Solute carrier family 15 member 2 (SLC15A2), Bos taurus

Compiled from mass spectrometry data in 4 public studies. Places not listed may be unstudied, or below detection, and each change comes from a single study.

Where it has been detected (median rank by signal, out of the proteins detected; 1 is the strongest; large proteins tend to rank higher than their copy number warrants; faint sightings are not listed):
  milk somatic cells; #490 of 1500 (1 study)
  kidney; #1400 of 5200 (1 study)

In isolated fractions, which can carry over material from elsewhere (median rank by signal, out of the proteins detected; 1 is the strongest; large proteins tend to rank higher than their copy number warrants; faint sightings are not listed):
  milk, extracellular vesicles; #120 of 500 (2 studies, 94 to 140)